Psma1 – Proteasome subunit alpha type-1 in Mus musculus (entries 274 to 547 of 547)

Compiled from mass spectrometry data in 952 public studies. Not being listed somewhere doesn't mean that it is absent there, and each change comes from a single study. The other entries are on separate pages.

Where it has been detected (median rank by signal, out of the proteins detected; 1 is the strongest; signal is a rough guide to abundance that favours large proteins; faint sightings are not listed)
N9 microglia; rank 800 of 6300 (1 study)
liver endothelial cells; rank 640 of 4100 (1 study)
corpus callosum; rank 730 of 5100 (2 studies, 610 to 850)
bone marrow; rank 530 of 2600 (5 studies, 240 to 580)
pulmonary artery smooth muscle cells; rank 480 of 2200 (1 study)
submandibular gland; rank 640 of 3900 (1 study)
thalamus; rank 750 of 5200 (2 studies, 570 to 920)
primary hepatocytes; rank 750 of 4900 (2 studies, 440 to 1100)
tibialis anterior muscle; rank 470 of 1900 (4 studies, 160 to 710)
heart; rank 640 of 3400 (35 studies, middle half 480 to 800)
oocytes and preimplantation embryos; rank 560 of 2600 (1 study)
cortical astrocytes; rank 680 of 3900 (2 studies, 460 to 890)
cornea (Mus musculus with Homo sapiens); rank 310 of 830 (1 study)
circle of Willis; rank 690 of 4000 (1 study)
cerebellum; rank 660 of 3600 (11 studies, middle half 540 to 840)
lymph node fibroblastic reticular cells; rank 580 of 2800 (1 study)
type II pneumocytes; rank 450 of 1600 (1 study)
mammary xenograft tumor (Homo sapiens with Mus musculus); rank 1000 of 8100 (1 study)
medial prefrontal cortex; rank 560 of 2400 (1 study)
Hoxb8-derived neutrophils; rank 720 of 3900 (1 study)
Pfa1 embryonic fibroblasts; rank 510 of 1900 (1 study)
morula; rank 580 of 2400 (4 studies, 350 to 860)
suprachiasmatic nucleus; rank 450 of 1500 (1 study)
blood serum; rank 310 of 680 (4 studies, 220 to 420)
Paneth cells; rank 800 of 4600 (1 study)
glomerular endothelial cells; rank 760 of 4000 (1 study)
Paneth cells (Mus musculus with Salmonella enterica); rank 820 of 4600 (1 study)
mesangial cells; rank 720 of 3500 (1 study)
ML-1 cells; rank 1000 of 7000 (1 study)
colon epithelial cells; rank 850 of 4700 (5 studies, 570 to 1000)
flexor digitorum brevis muscle; rank 510 of 1700 (1 study)
superior mesenteric artery; rank 630 of 2400 (1 study)
gonadal white adipose tissue; rank 410 of 1000 (1 study)
skeletal muscle endothelial cells; rank 360 of 810 (1 study)
oocytes; rank 580 of 2000 (8 studies, middle half 440 to 1100)
lung endothelial cells; rank 400 of 900 (1 study)
intestinal villus; rank 440 of 1000 (1 study)
urine; rank 610 of 2000 (1 study)
ileum; rank 550 of 1600 (3 studies, 200 to 1000)
muscle satellite cells; rank 720 of 2700 (1 study)
rod photoreceptors; rank 450 of 1100 (1 study)
KPK cells; rank 840 of 3700 (1 study)
Purkinje cells; rank 710 of 2600 (1 study)
heart infarct border zone; rank 750 of 2900 (1 study)
dentate gyrus granule cell layer; rank 860 of 3700 (1 study)
cecal submucosal edema; rank 650 of 2100 (1 study)
lung fibroblasts; rank 1200 of 7100 (1 study)
aortic arch; rank 650 of 1900 (2 studies, 480 to 810)
4-cell embryo; rank 660 of 2000 (3 studies, 300 to 810)
motor cortex; rank 670 of 2100 (1 study)
intestinal crypt (Paneth cell-enriched); rank 470 of 1000 (1 study)
hippocampal slice culture; rank 630 of 1800 (1 study)
1-cell embryo; rank 670 of 2000 (2 studies, 600 to 750)
8-cell embryo; rank 740 of 2400 (3 studies, 350 to 810)
B16-F10 cells; rank 1300 of 7400 (1 study)
cardiomyocytes; rank 610 of 1600 (4 studies, 35 to 770)
2-cell embryo; rank 660 of 1800 (2 studies)
kidney cortex; rank 650 of 1700 (2 studies, 580 to 730)
heart left ventricle; rank 810 of 2500 (8 studies, middle half 490 to 1000)
hippocampal CA pyramidal cell layer; rank 990 of 3800 (1 study)
nucleus accumbens; rank 690 of 1700 (4 studies, 560 to 880)
intestinal smooth muscle; rank 540 of 960 (1 study)
astrocytes; rank 1400 of 6800 (2 studies, 1300 to 1600)
heart endothelial cells; rank 510 of 820 (1 study)
KP-1 cells; rank 1100 of 3600 (1 study)
lacrimal gland; rank 690 of 1500 (1 study)
TtT/GF cells; rank 820 of 2000 (1 study)
colon epithelium (Mus musculus with Citrobacter rodentium); rank 1500 of 6300 (1 study)
small mesenteric artery; rank 630 of 1100 (1 study)
cone photoreceptors; rank 650 of 1100 (1 study)
metaphase II oocytes; rank 800 of 1600 (1 study)
hematopoietic stem cells; rank 790 of 1500 (3 studies, 420 to 1400)
quadriceps muscle; rank 1100 of 3100 (3 studies, 470 to 1400)
Renca cells; rank 630 of 920 (1 study)
ventral mesencephalon; rank 810 of 1500 (1 study)
renal proximal tubule cells; rank 950 of 2000 (1 study)
hepatocellular carcinoma tumor; rank 710 of 1100 (1 study)
caudate putamen; rank 820 of 1500 (1 study)
cardiac endothelial cells; rank 1000 of 2100 (1 study)
middle cerebral artery; rank 730 of 1100 (1 study)
ileum (Mus musculus with Schistosoma mansoni); rank 740 of 1100 (1 study)
medial forebrain bundle; rank 870 of 1500 (1 study)
aortic root; rank 1200 of 2400 (1 study)
full-grown oocytes; rank 1300 of 3200 (2 studies, 670 to 2000)
trachea; rank 860 of 1300 (1 study)
gastric epithelial cells; rank 1800 of 4400 (1 study)
cerebrospinal fluid; rank 1200 of 1900 (3 studies, 490 to 1200)
cerebral microvessels; rank 1400 of 2300 (1 study)
liver-recruited macrophages; rank 2300 of 4600 (1 study)
mixed forebrain culture; rank 2000 of 3300 (1 study)
mini-oocytes; rank 3300 of 6000 (1 study)
hippocampal graft (Homo sapiens with Mus musculus); rank 4400 of 7600 (1 study)

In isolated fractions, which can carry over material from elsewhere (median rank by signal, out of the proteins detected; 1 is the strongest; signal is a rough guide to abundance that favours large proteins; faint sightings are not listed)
cortical neurons, membranes; rank 21 of 1900 (1 study)
macrophages, ribosomes; rank 42 of 1400 (1 study)
C2C12 cells, extracellular vesicles; rank 34 of 540 (1 study)
cortical cultures, culture medium; rank 74 of 2500 (1 study)
cortical cultures, culture medium (Mus musculus with Human alphaherpesvirus 1); rank 76 of 2600 (1 study)
bone marrow c-Kit+ cells, culture medium; rank 54 of 1000 (1 study)
brain endothelial cells, extracellular vesicles; rank 120 of 4900 (1 study)
testis, extracellular vesicles; rank 39 of 500 (1 study)
bone marrow, cytoplasm; rank 150 of 7300 (1 study)
hepatic stellate cells, cytosol; rank 100 of 3100 (1 study)
cancer-associated fibroblasts, culture medium; rank 120 of 3400 (1 study)
neocortex, 80S ribosomes; rank 110 of 2200 (1 study)
C2C12 cells, nucleus; rank 180 of 5800 (1 study)
embryonic tissues, ribosomes; rank 58 of 570 (1 study)
gonadal white adipocytes, culture medium; rank 200 of 6900 (1 study)
C2C12 myotubes, culture medium; rank 86 of 1200 (1 study)
embryonic fibroblasts, culture medium; rank 120 of 2300 (2 studies, 47 to 190)
iKras PDAC cells, OOPS organic phase; rank 130 of 2600 (1 study)
bone marrow-derived macrophages, culture medium; rank 96 of 1200 (1 study)
bone marrow neutrophils, neutrophil extracellular traps (Mus musculus with SFTS virus); rank 190 of 4200 (1 study)
mesothelial cells, cytosol; rank 200 of 4200 (1 study)
small intestinal epithelial cells, cytosol; rank 220 of 4900 (1 study)
MH-S cells, extracellular vesicles; rank 210 of 4300 (1 study)
bone marrow neutrophils, neutrophil extracellular traps; rank 220 of 4600 (1 study)
hippocampus, cytosol; rank 280 of 7800 (1 study)
cerebral cortex, cytosol; rank 300 of 8200 (1 study)
AML12 cells, extracellular vesicles; rank 52 of 240 (1 study)
MC3T3-E1 cells, matrix vesicles; rank 140 of 1600 (1 study)
liver, membranes; rank 200 of 3500 (1 study)
lung, extracellular vesicles; rank 180 of 2600 (1 study)
RAW264.7 cells, culture medium; rank 95 of 680 (1 study)
hepatocytes, culture medium; rank 140 of 1400 (1 study)
SCLC cells, extracellular vesicles; rank 180 of 2300 (1 study)
embryonic fibroblasts, cytoplasm; rank 170 of 2000 (1 study)
neocortex, polysomes; rank 180 of 2000 (1 study)
RAW264.7 cells, phagosomes; rank 210 of 2800 (1 study)
cytotoxic T cells, culture medium; rank 130 of 1000 (1 study)
embryonic fibroblasts, chromatin gradient fraction 2; rank 180 of 1900 (1 study)
brain endothelial cells, culture medium; rank 190 of 2000 (1 study)
skeletal muscle, cytosol; rank 160 of 1500 (1 study)
small intestine, extracellular vesicles; rank 130 of 900 (1 study)
retina, membranes; rank 280 of 4200 (1 study)
MIN6 cells, culture medium; rank 150 of 1100 (1 study)
embryonic stem cells, cytosol; rank 260 of 3300 (1 study)
astrocytes, culture medium; rank 270 of 3400 (1 study)
forebrain, ribosome-enriched fraction; rank 93 of 400 (1 study)
stem cells, chromatin; rank 310 of 4300 (1 study)
mouse embryonic fibroblasts, extracellular vesicles; rank 79 of 280 (1 study)
9091 pancreatic cancer cells, culture medium; rank 250 of 2700 (1 study)
liver, post-nuclear supernatant; rank 300 of 3800 (1 study)
embryonic stem cells, ribosome-associated proteins; rank 130 of 730 (1 study)
pancreatic cancer cells, culture medium; rank 260 of 2800 (1 study)
embryonic stem cells, ribosome pellet; rank 130 of 730 (1 study)
brain microvessels, microvascular fragments; rank 490 of 9100 (1 study)
mast cell intracellular traps, secretome; rank 110 of 440 (1 study)
C2C12 cells, cytoplasm; rank 440 of 6900 (1 study)
embryonic stem cells, nucleus; rank 360 of 4200 (1 study)
testis, 80S ribosomes; rank 220 of 1400 (1 study)
retina photoreceptor segments, photoreceptor segments; rank 330 of 3000 (1 study)
pancreas, soluble fraction; rank 380 of 4000 (1 study)
GT1-7 cells, mitochondria; rank 360 of 3400 (1 study)
Melan-a cells, culture medium; rank 180 of 850 (1 study)
cortical neuron soma, soma; rank 480 of 5800 (1 study)
primary neurons, culture medium; rank 140 of 470 (1 study)
Tm1 cells, culture medium; rank 200 of 940 (1 study)
triceps brachii muscle, soluble fraction; rank 180 of 720 (1 study)
primary hepatocytes, culture medium; rank 360 of 2900 (1 study)
embryonic fibroblasts, membranes; rank 420 of 3700 (1 study)
bone marrow-derived macrophages, extracellular vesicles; rank 200 of 830 (1 study)
bone marrow, membranes; rank 670 of 8500 (1 study)
retina outer nuclear layer, outer nuclear layer; rank 410 of 3200 (1 study)
liver, cytoplasm; rank 600 of 6600 (1 study)
primary myoblasts, cytoplasm; rank 460 of 3800 (1 study)
liver, extracellular vesicles; rank 290 of 1400 (1 study)
lung, nuclear extract; rank 680 of 7400 (1 study)
Neuro-2a cells, soluble fraction; rank 290 of 1300 (1 study)
4T1 cells, extracellular vesicles; rank 280 of 1100 (1 study)
frontal cortex, synaptosomes; rank 460 of 3000 (1 study)
skeletal muscle, insoluble fraction; rank 360 of 1800 (1 study)
GT1-7 cells, light organelle pellet; rank 500 of 3500 (1 study)
cortical neuron neurites, neurites; rank 580 of 4500 (1 study)
placenta, extracellular vesicles; rank 310 of 1200 (1 study)
liver, nuclear extract; rank 720 of 6500 (1 study)
3T3-J2 fibroblasts, culture medium; rank 300 of 1100 (1 study)
cerebral cortex, synaptosomes; rank 740 of 6400 (2 studies, 740 to 750)
dental epithelium, nucleus; rank 420 of 2000 (1 study)
kidney, nuclear extract; rank 810 of 7200 (1 study)
adipocytes, extracellular vesicles; rank 310 of 1000 (1 study)
T-cell blasts, exosomes; rank 540 of 3100 (1 study)
striatum, synaptosomes; rank 860 of 7800 (1 study)
cerebellar neurons, axons; rank 330 of 1100 (1 study)
cortical neurons, axons; rank 340 of 1100 (1 study)
8661 pancreatic cancer cells, culture medium; rank 530 of 2600 (1 study)
lung, soluble fraction; rank 460 of 1900 (1 study)
hippocampus, soluble fraction; rank 410 of 1500 (1 study)
T-cell blasts, T-cell immunological synaptosomes; rank 620 of 3300 (1 study)
cerebral cortex, synaptic fraction; rank 440 of 1700 (1 study)
hippocampus, synaptosomes; rank 760 of 4900 (4 studies, 720 to 870)
hepatic stellate cells, membranes; rank 680 of 3900 (1 study)
skeletal muscle, soluble fraction; rank 600 of 3100 (1 study)
reprogrammed hepatocytes, culture medium; rank 460 of 1700 (1 study)
gastrocnemius muscle, soluble fraction; rank 800 of 4300 (1 study)
J774 macrophages, light membranes; rank 690 of 3100 (1 study)
synaptosomes; rank 690 of 3000 (1 study)
lung, insoluble fraction; rank 560 of 2000 (1 study)
small intestinal epithelial cells, membranes; rank 1000 of 6400 (1 study)
primary hepatocytes, insoluble fraction; rank 600 of 2200 (1 study)
liver, nucleus; rank 690 of 2800 (1 study)
cerebral cortex, synaptoneurosomes; rank 1200 of 8600 (1 study)
E0771 LM2 cells, plasma membrane; rank 800 of 3300 (1 study)
brain, mitochondria; rank 760 of 3100 (1 study)
brain, synaptic vesicles; rank 780 of 3100 (1 study)
striatum synaptosomes, synaptosomes; rank 710 of 2500 (1 study)
brain, synaptoneurosomes; rank 950 of 4300 (1 study)
heart, membranes; rank 920 of 3800 (2 studies, 640 to 1200)
tail tendon, soluble fraction; rank 760 of 2500 (1 study)
heart, mitochondria; rank 850 of 3000 (1 study)
mesothelial cells, membranes; rank 1300 of 6000 (1 study)
heart left ventricle, soluble fraction; rank 1000 of 3800 (1 study)
spinal cord, insoluble fraction; rank 1100 of 3800 (1 study)
inferior colliculus, synaptosome-enriched P2 fraction; rank 1200 of 4700 (1 study)

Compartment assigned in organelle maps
proteasome; kidney, liver, tibialis anterior muscle, E14TG2a cells
cytosol; RAW264.7 cells

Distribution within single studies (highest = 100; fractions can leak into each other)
liver 100, brain 71, kidney 53
thymus 100, spleen 88, lung 65, kidney 12
liver 100, brain 60, kidney 58
gonadal adipose tissue 100, heart 95, subcutaneous white adipose tissue 81, skeletal muscle 79, down to stomach 49
paw skin 100, dorsal root ganglion 67, dorsal spinal cord 59, sciatic nerve 47
fractions of neural stem cells: cytosol 100, whole 53, nucleus 12
fractions of 4T1 cells: 2800 g pellet 100, small extracellular vesicles 68, large extracellular vesicles 66, blebbisomes 32, down to motile vesicles 30

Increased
obese vs lean mice, SEC-isolated AdEVs — adipocyte-derived extracellular vesicles from epididymal white adipose tissue of male C57BL/6J mice, isolated by size-exclusion chromatography — 3.9-fold (n=4)
blastocyst vs full-grown oocyte — blastocysts from C57BL/6J female x PWK/PhJ male mice, cultured in vitro from 8-cell embryos vs full-grown oocytes of C57BL/6J female mice — 1.9-fold (n=2)
malaria-associated ARDS at 9 days post-infection vs uninfected control — TCA/acetone-precipitated serum of adult male DBA/2 mice — 4.7-fold (n=4)
hepatocyte-specific Atg7 knockout vs control — cytoplasmic fraction of livers from 3-month-old C57BL/6 mice — 1.5-fold
IgE and IL-4 vs untreated — cultured primary mouse mast cells — 1.5-fold (n=4)

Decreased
Myc knockout vs control — splenic follicular B cells from mice, sorted and activated in culture with anti-IgM and IL-4 for 24 h — 1.6-fold (n=3)
obese vs lean mice, ultracentrifugation-isolated AdEVs — adipocyte-derived extracellular vesicles from epididymal white adipose tissue of male C57BL/6J mice, isolated by ultracentrifugation — 1.7-fold (n=4)
ZL0454 vs no inhibitor, both with poly I:C — extracellular vesicles from bronchoalveolar lavage fluid of C57BL/6J mice — 3.7-fold (n=6)
12 weeks high-fat diet vs chow diet, in wild type — brown adipose tissue of mice — 1.4-fold (n=4)
CYLD-deficient vs wild-type, day 3 of reprogramming — mouse embryonic fibroblasts and early iPSC colonies during reprogramming with Yamanaka factors — 1.8-fold (n=3)
CYLD-deficient vs wild-type, day 4 of reprogramming — mouse embryonic fibroblasts and early iPSC colonies during reprogramming with Yamanaka factors — 2.3-fold (n=3)
Dmxl1 and Dmxl2 double knockout vs control sgRNA — conditioned Opti-MEM medium (secretome) of doxycycline-induced Cas9 mouse embryonic fibroblasts — 1.6-fold (n=5)
Coxiella burnetii infection vs uninfected — extracellular vesicles from J774 mouse macrophage cultures — 1.8-fold
DEN-induced tumor vs saline-treated liver — mitochondria isolated from liver of adult C3H/HeJ mice — 1.6-fold (n=8)
NRF1 knockout vs control — liver of adult C57BL/6 mice — 1.9-fold (n=12)
p62 T352A knock-in vs p62 wild type, both with hepatocyte Atg7 knockout — cytoplasmic fraction of livers from 3-month-old C57BL/6 mice — 1.5-fold
4F mini-oocytes (day 21) vs in vivo fully grown oocytes — oocyte-like cells (mini-oocytes) induced in culture from mouse embryonic stem cells vs fully grown oocytes collected from ovaries of mice — 2.4-fold (n=3)
smooth muscle-specific LRP1 knockout vs wild type — superior mesenteric artery of 14-week-old mice — 1.5-fold (n=4)
exercise training vs sedentary — triceps muscle of mice — 1.6-fold (n=5)

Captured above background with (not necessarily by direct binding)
anti-EZH2 pull-down vs IgG control — immunoprecipitates from the cytoplasmic fraction of mouse B16 melanoma cells — 2.1-fold (n=3)
anti-mVenus IP of CPEB1-mVenus vs IgG control IP — immunoprecipitates from mouse C2C12 myoblasts transfected with CPEB1-mVenus — quantified only in WT CPEB1 IP (n=2)
doxycycline-induced V2 complementation vs no doxycycline — BiCAP GFP-trap pull-downs of FAM134B1-Venus fragment complexes from C2C12 myotubes — 2.6-fold (n=4)
FAM134B1/FAM134B2 complex pull-down vs uninduced control — BiCAP GFP-trap pull-downs of FAM134B1-Venus fragment complexes from C2C12 myotubes — 2.6-fold (n=4)
TUBA4A pull-down vs GFP alone — affinity pull-downs from cultured mouse cells — 3.3-fold (n=8)
FLAG-Eif4a2 PTC pull-down vs empty FLAG vector — anti-FLAG pull-downs from Eif4a2-knockout mouse embryonic stem cells — 3.9-fold (n=3)
RACK2 pull-down vs beads without RACK2 — pull-downs with avidin beads from mouse liver lysate — 36-fold (n=2)
APEX2-CCNF biotinylation with biotin-phenol vs without biotin-phenol — streptavidin pull-downs from mouse N2a cells stably expressing myc-APEX2-CCNF — 3.1-fold (n=3)
wild-type Cplx4 peptide pull-down vs SNARE-binding-deficient mutant Cplx4 peptide pull-down — Cplx4 peptide affinity purifications from detergent extracts of adult mouse retina — 2.3-fold (n=6, technical repeats)
R3 peptide pull-down vs A3 control peptide pull-down — pull-downs with biotinylated peptides from sciatic nerve axoplasm of mice — quantified only in R3 peptide (n=3)

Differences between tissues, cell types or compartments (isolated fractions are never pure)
MoVes vs small EVs — extracellular vesicles from mouse 4T1 breast cancer cells — 2-fold lower (n=3)
MoVes vs large EVs — extracellular vesicles from mouse 4T1 breast cancer cells — 2.4-fold lower (n=3)
brain capillary fraction vs whole brain lysate — Mus musculus — 3.1-fold lower (n=4)
kidney vs brain — Mus musculus — 1.3-fold lower (n=2)
abscess vs cortex, 4 days post infection — Mus musculus — 3.1-fold higher (n=3)
liver vs brain — Mus musculus — 1.4-fold higher (n=2)
pericentric heterochromatin vs whole nuclei, liver — Mus musculus liver — 25-fold lower (n=3)
liver vs brain — Mus musculus — 1.6-fold higher (n=2)
lung vs kidney — Mus musculus — 4.3-fold higher (n=3)
nucleus vs whole cell input — mouse neural stem cells — 4.3-fold lower (n=4)
nucleus vs cytosol — mouse neural stem cells — 8.3-fold lower (n=4)
TIS vs parental cell lysate — Mus musculus T-cell blasts — 2.3-fold lower (n=3)
TIS vs parental cell lysate — Mus musculus T-cell blasts — 1.8-fold lower (n=3)

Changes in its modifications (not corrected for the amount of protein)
S247 phosphorylation (Q9R1P4): insulin (100 nM, 10 min) vs no insulin, in control cells — mouse 3T3-L1 adipocytes differentiated in culture — 2.2-fold higher (n=6)
S247 phosphorylation (Q9R1P4): insulin (100 nM, 10 min) vs no insulin, in dexamethasone-treated cells — mouse 3T3-L1 adipocytes differentiated in culture — 3.2-fold higher (n=4)
S247 phosphorylation (Q9R1P4): insulin (100 nM, 10 min) vs no insulin, in TNF-treated cells — mouse 3T3-L1 adipocytes differentiated in culture — 1.8-fold higher (n=4)
S247 phosphorylation (Q9R1P4): insulin (100 nM, 10 min) vs no insulin, in MPQ-treated cells — mouse 3T3-L1 adipocytes differentiated in culture — 2.8-fold higher (n=4); this study has 2 more such comparisons
S247 phosphorylation (Q9R1P4): 72 h of epiblast-like cell induction vs untreated — mouse embryonic stem cells (E14TG2a) differentiated towards epiblast-like cells — 3.4-fold higher (n=4)
S247 phosphorylation (Q9R1P4): cisplatin (5 µM, 4 h) vs untreated — mouse embryonic stem cells grown in SILAC medium — 3.4-fold higher (n=6)
S247 phosphorylation (Q9R1P4): high KCl (56 mM, 5 min) vs low KCl (5.6 mM, 5 min) — cultured hippocampal neurons from mouse embryos (DIV21) — 1.9-fold higher (n=4)
S247 phosphorylation (Q9R1P4): 32 °C vs 37 °C, both in 350 mOsm/l medium — quiescent primary lung fibroblasts from mice, grown to confluence in culture — 1.5-fold lower (n=2)
S247 phosphorylation (Q9R1P4): 15 Gy irradiation vs no irradiation, PARPi-naive tumours — BRCA1-deficient KB1P mammary tumours of mice — quantified only in naive, IR (n=12)
Y153 phosphotyrosine (Q9R1P4): Fgfr2 lacking exon 18 vs full-length Fgfr2 — mouse NMuMG mammary epithelial cells stably expressing the indicated construct — 1.8-fold higher (n=3)